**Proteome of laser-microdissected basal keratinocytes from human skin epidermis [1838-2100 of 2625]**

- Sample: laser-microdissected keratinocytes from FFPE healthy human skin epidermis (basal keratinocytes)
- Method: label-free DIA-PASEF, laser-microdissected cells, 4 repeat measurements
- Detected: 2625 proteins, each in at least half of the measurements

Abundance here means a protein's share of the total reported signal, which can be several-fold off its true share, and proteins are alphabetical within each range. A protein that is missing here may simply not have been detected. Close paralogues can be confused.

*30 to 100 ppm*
Gene name,Protein
ABCF3,ATP-binding cassette sub-family F member 3
ABHD11,sn-1-specific diacylglycerol lipase ABHD11
ACAT2,"Acetyl-CoA acetyltransferase, cytosolic"
ACSL1,Long-chain-fatty-acid--CoA ligase 1
ADAR,Double-stranded RNA-specific adenosine deaminase
ADSL,Adenylosuccinate lyase
ALAD,Delta-aminolevulinic acid dehydratase
AMPD2,AMP deaminase 2
ANKFY1,Rabankyrin-5
AP3B1,AP-3 complex subunit beta-1
ARFGAP3,ADP-ribosylation factor GTPase-activating protein 3
ARHGEF1,Rho guanine nucleotide exchange factor 1
ARID1B,AT-rich interactive domain-containing protein 1B
ARL1,ADP-ribosylation factor-like protein 1
ATP6V0D1,V-type proton ATPase subunit d 1
ATP6V1D,V-type proton ATPase subunit D
ATP6V1E1,V-type proton ATPase subunit E 1
BAG1,BAG family molecular chaperone regulator 1
BCKDHA,"2-oxoisovalerate dehydrogenase subunit alpha, mitochondrial"
BICD2,Protein bicaudal D homolog 2
BRD4,Bromodomain-containing protein 4
BRK1,Protein BRICK1
C6orf132,Uncharacterized protein C6orf132
CARS1,"Cysteine--tRNA ligase, cytoplasmic"
CC2D1A,Coiled-coil and C2 domain-containing protein 1A
CCDC47,PAT complex subunit CCDC47
CDC73,Parafibromin
CDCP1,CUB domain-containing protein 1
CDK12,Cyclin-dependent kinase 12
CHCHD6,MICOS complex subunit MIC25
CIAPIN1,Anamorsin
CKAP5,Cytoskeleton-associated protein 5
CLCA2,Calcium-activated chloride channel regulator 2
CLIP1,CAP-Gly domain-containing linker protein 1
CLUH,Clustered mitochondria protein homolog
CMAS,N-acylneuraminate cytidylyltransferase
CMTR1,Cap-specific mRNA (nucleoside-2'-O-)-methyltransferase 1
COPE,Coatomer subunit epsilon
COPS5,COP9 signalosome complex subunit 5
COPS8,COP9 signalosome complex subunit 8
CPSF1,Cleavage and polyadenylation specificity factor subunit 1
CPSF2,Cleavage and polyadenylation specificity factor subunit 2
CRNKL1,Crooked neck-like protein 1
CSK,Tyrosine-protein kinase CSK
CUL3,Cullin-3
CWF19L1,CWF19-like protein 1
CYP51A1,Lanosterol 14-alpha demethylase
DDX50,ATP-dependent RNA helicase DDX50
DDX56,Probable ATP-dependent RNA helicase DDX56
DHX38,Pre-mRNA-splicing factor ATP-dependent RNA helicase PRP16
DIAPH2,Protein diaphanous homolog 2
DLG1,Disks large homolog 1
DUOX1,Dual oxidase 1
DUSP3,Dual specificity protein phosphatase 3
EDC4,Enhancer of mRNA-decapping protein 4
EFS,Embryonal Fyn-associated substrate
EIF2B4,Translation initiation factor eIF2B subunit delta
ELF1,ETS-related transcription factor Elf-1
ELMO3,Engulfment and cell motility protein 3
EPHX1,Epoxide hydrolase 1
EPS15,Epidermal growth factor receptor substrate 15
ERO1A,ERO1-like protein alpha
ETFDH,"Electron transfer flavoprotein-ubiquinone oxidoreductase, mitochondrial"
EXOC1,Exocyst complex component 1
EXOC5,Exocyst complex component 5
EXOSC10,Exosome complex component 10
EXOSC2,Exosome complex component RRP4
EXPH5,Exophilin-5
FAF2,FAS-associated factor 2
FAHD1,"Oxaloacetate tautomerase FAHD1, mitochondrial"
FAM83B,Protein FAM83B
FAM83F,Protein FAM83F
FBLN1,Fibulin-1
FBXO22,F-box only protein 22
FDPS,Farnesyl pyrophosphate synthase
FMO1,Flavin-containing monooxygenase 1
FYTTD1,UAP56-interacting factor
GABPA,GA-binding protein alpha chain
GAN,Gigaxonin
GATD3,"Glutamine amidotransferase-like class 1 domain-containing protein 3, mitochondrial"
GATM,"Glycine amidinotransferase, mitochondrial"
GLTP,Glycolipid transfer protein
GRHL2,Grainyhead-like protein 2 homolog
GTF2B,Transcription initiation factor IIB
GTF2F1,General transcription factor IIF subunit 1
GTF3C2,General transcription factor 3C polypeptide 2
GTPBP1,GTP-binding protein 1
H1-1,Histone H1.1
HAGH,"Hydroxyacylglutathione hydrolase, mitochondrial"
HDGFL2,Hepatoma-derived growth factor-related protein 2
HEATR1,HEAT repeat-containing protein 1
HIP1R,Huntingtin-interacting protein 1-related protein
HS1BP3,HCLS1-binding protein 3
HSPA14,Heat shock 70 kDa protein 14
HTRA2,"Serine protease HTRA2, mitochondrial"
HYOU1,Hypoxia up-regulated protein 1
IGF2R,Cation-independent mannose-6-phosphate receptor
IGLC2,Ig lambda-2 chain C regions
IMP3,U3 small nucleolar ribonucleoprotein protein IMP3
INF2,Inverted formin-2
INTS11,Integrator complex subunit 11
IRAK4,Interleukin-1 receptor-associated kinase 4
IRF2BP2,Interferon regulatory factor 2-binding protein 2
IRGQ,Immunity-related GTPase family Q protein
ITGB5,Integrin beta-5
ITPR3,"Inositol 1,4,5-trisphosphate-gated calcium channel ITPR3"
JMJD7,Bifunctional peptidase and (3S)-lysyl hydroxylase JMJD7
KCTD1,BTB/POZ domain-containing protein KCTD1
KDM1A,Lysine-specific histone demethylase 1A
KEAP1,Kelch-like ECH-associated protein 1
KPNA6,Importin subunit alpha-7
LACTB,"Serine beta-lactamase-like protein LACTB, mitochondrial"
LARP7,La-related protein 7
LRRC57,Leucine-rich repeat-containing protein 57
LZIC,Protein LZIC
MBLAC2,Acyl-coenzyme A thioesterase MBLAC2
MDP1,Magnesium-dependent phosphatase 1
METTL26,Methyltransferase-like 26
MOV10,Helicase MOV-10
MROH1,Maestro heat-like repeat-containing protein family member 1
MRPL19,Large ribosomal subunit protein bL19m
MRPS27,Small ribosomal subunit protein mS27
MYO6,Unconventional myosin-VI
NAA10,N-alpha-acetyltransferase 10
NAB1,NGFI-A-binding protein 1
NAPG,Gamma-soluble NSF attachment protein
NDRG3,Protein NDRG3
NDUFA6,NADH dehydrogenase [ubiquinone] 1 alpha subcomplex subunit 6
NDUFB9,NADH dehydrogenase [ubiquinone] 1 beta subcomplex subunit 9
NDUFV3,"NADH dehydrogenase [ubiquinone] flavoprotein 3, mitochondrial"
NECTIN4,Nectin-4
NEDD4,E3 ubiquitin-protein ligase NEDD4
NEK9,Serine/threonine-protein kinase Nek9
NELFB,Negative elongation factor B
NENF,Neudesin
NLRX1,NLR family member X1
NOMO3/NOMO1/NOMO2,BOS complex subunit NOMO3
NPEPL1,Probable aminopeptidase NPEPL1
NT5C,"5'(3')-deoxyribonucleotidase, cytosolic type"
NUDC,Nuclear migration protein nudC
NUP153,Nuclear pore complex protein Nup153
OAS3,2'-5'-oligoadenylate synthase 3
OCIAD1,OCIA domain-containing protein 1
OGN,Mimecan
OPLAH,5-oxoprolinase
OSBP,Oxysterol-binding protein 1
OSGEP,tRNA N6-adenosine threonylcarbamoyltransferase
PAPSS1,Bifunctional 3'-phosphoadenosine 5'-phosphosulfate synthase 1
PARN,Poly(A)-specific ribonuclease PARN
PCK2,"Phosphoenolpyruvate carboxykinase [GTP], mitochondrial"
PDCD5,Programmed cell death protein 5
PDE12,"2',5'-phosphodiesterase 12"
PDK1,"[Pyruvate dehydrogenase (acetyl-transferring)] kinase isozyme 1, mitochondrial"
PDPR,"Pyruvate dehydrogenase phosphatase regulatory subunit, mitochondrial"
PIN4,Peptidyl-prolyl cis-trans isomerase NIMA-interacting 4
PKP4,Plakophilin-4
PLA2G4F,Cytosolic phospholipase A2 zeta
PLXDC2,Plexin domain-containing protein 2
PNP,Purine nucleoside phosphorylase
POLDIP3,Polymerase delta-interacting protein 3
POLR2A,DNA-directed RNA polymerase II subunit RPB1
POR,NADPH--cytochrome P450 reductase
PPM1A,Protein phosphatase 1A
PRKAG1,5'-AMP-activated protein kinase subunit gamma-1
PRP4K,Serine/threonine-protein kinase PRP4 homolog
PRPF4,U4/U6 small nuclear ribonucleoprotein Prp4
PSMD12,26S proteasome non-ATPase regulatory subunit 12
PSME3,Proteasome activator complex subunit 3
PSMF1,Proteasome inhibitor PI31 subunit
PTCD3,Small ribosomal subunit protein mS39
PTGS1,Prostaglandin G/H synthase 1
PTPN1,Tyrosine-protein phosphatase non-receptor type 1
PTPN6,Tyrosine-protein phosphatase non-receptor type 6
PUS1,Pseudouridylate synthase 1 homolog
RAB5A,Ras-related protein Rab-5A
RABGGTA,Geranylgeranyl transferase type-2 subunit alpha
RAE1,mRNA export factor RAE1
RAP1GDS1,Rap1 GTPase-GDP dissociation stimulator 1
RBBP7,Histone-binding protein RBBP7
RBM10,RNA-binding protein 10
RBM17,Splicing factor 45
RDH14,Retinol dehydrogenase 14
RFC3,Replication factor C subunit 3
RIC8A,Chaperone Ric-8A
RIOX1,Ribosomal oxygenase 1
RPF2,Ribosome production factor 2 homolog
RPL7L1,Ribosomal protein uL30-like
RPS6KA3,Ribosomal protein S6 kinase alpha-3
RRM1,Ribonucleoside-diphosphate reductase large subunit
RRP1,Ribosomal RNA processing protein 1 homolog A
SAMHD1,Deoxynucleoside triphosphate triphosphohydrolase SAMHD1
SCRN2,Secernin-2
SDAD1,Protein SDA1 homolog
SEC23A,Protein transport protein Sec23A
SEC24A,Protein transport protein Sec24A
SEC24B,Protein transport protein Sec24B
SEPTIN8,Septin-8
SFXN1,Sideroflexin-1
SGSH,N-sulphoglucosamine sulphohydrolase
SKIC3,Superkiller complex protein 3
SLC44A1,Choline transporter-like protein 1
SLC4A2,Anion exchange protein 2
SMARCA5,SWI/SNF-related matrix-associated actin-dependent regulator of chromatin subfamily A member 5
SMARCC1,SWI/SNF complex subunit SMARCC1
SNRPE,Small nuclear ribonucleoprotein E
SNX27,Sorting nexin-27
SNX5,Sorting nexin-5
SOWAHC,Ankyrin repeat domain-containing protein SOWAHC
SP100/SP140L,Nuclear autoantigen Sp-100
SPR,Sepiapterin reductase
SQOR,"Sulfide:quinone oxidoreductase, mitochondrial"
SRPRA,Signal recognition particle receptor subunit alpha
STAT6,Signal transducer and activator of transcription 6
STOML2,"Stomatin-like protein 2, mitochondrial"
STUB1,E3 ubiquitin-protein ligase CHIP
STX7,Syntaxin-7
SULT2B1,Sulfotransferase 2B1
SWAP70,Switch-associated protein 70
SYMPK,Symplekin
TAOK3,Serine/threonine-protein kinase TAO3
TBC1D17,TBC1 domain family member 17
TBC1D5,TBC1 domain family member 5
TBC1D9B,TBC1 domain family member 9B
TBCB,Tubulin-folding cofactor B
TBCC,Tubulin-specific chaperone C
TFRC,Transferrin receptor protein 1
THUMPD1,THUMP domain-containing protein 1
TIAL1,Nucleolysin TIAR
TICAM2/TMED7,TIR domain-containing adapter molecule 2
TJP2,Tight junction protein 2
TMTC3,Protein O-mannosyl-transferase TMTC3
TNPO3,Transportin-3
TNS4,Tensin-4
TOP2A,DNA topoisomerase 2-alpha
TOR1AIP1,Torsin-1A-interacting protein 1
TPM1,Tropomyosin alpha-1 chain
TRAPPC1,Trafficking protein particle complex subunit 1
TRIM25,E3 ubiquitin/ISG15 ligase TRIM25
TRMT10C,tRNA methyltransferase 10 homolog C
TST,Thiosulfate sulfurtransferase
TUBGCP2,Gamma-tubulin complex component 2
TWF2,Twinfilin-2
UBAP2L,Ubiquitin-associated protein 2-like
UBE2O,(E3-independent) E2 ubiquitin-conjugating enzyme
UBE3A,Ubiquitin-protein ligase E3A
UBR4,E3 ubiquitin-protein ligase UBR4
UFD1,Ubiquitin recognition factor in ER-associated degradation protein 1
UROD,Uroporphyrinogen decarboxylase
UTP18,U3 small nucleolar RNA-associated protein 18 homolog
UTRN,Utrophin
VAC14,Protein VAC14 homolog
VAMP8,Vesicle-associated membrane protein 8
VBP1,Prefoldin subunit 3
VPS51,Vacuolar protein sorting-associated protein 51 homolog
WASHC5,WASH complex subunit 5
WDR70,WD repeat-containing protein 70
WDR91,WD repeat-containing protein 91
XPNPEP1,Xaa-Pro aminopeptidase 1
XPO5,Exportin-5
YTHDF3/YTHDF1,YTH domain-containing family protein 3
ZC3H14,Zinc finger CCCH domain-containing protein 14
ZC3H15,Zinc finger CCCH domain-containing protein 15
ZNF385A,Zinc finger protein 385A